== SUCLG1 Succinate--CoA ligase in Canis lupus [E2R0Y5] ==

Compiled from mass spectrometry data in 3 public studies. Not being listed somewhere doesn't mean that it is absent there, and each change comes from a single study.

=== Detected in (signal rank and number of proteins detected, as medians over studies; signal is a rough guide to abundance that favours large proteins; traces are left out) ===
- endothelial colony-forming cells | no. 790 of 7200 (1 study)
- MDCK cells (Canis lupus familiaris with Influenza A virus) | no. 500 of 1300 (1 study)
- SI-6 cells (Canis lupus familiaris with Influenza A virus) | no. 520 of 1300 (1 study)

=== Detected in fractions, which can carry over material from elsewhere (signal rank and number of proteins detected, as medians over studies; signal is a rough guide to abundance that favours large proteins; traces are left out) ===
- distal colon, mucus | no. 420 of 3600 (1 study)
- jejunum, mucus | no. 630 of 3500 (1 study)
- duodenum, mucus | no. 670 of 3300 (1 study)
- ileum, mucus | no. 680 of 3100 (1 study)
- proximal colon, mucus | no. 820 of 3200 (1 study)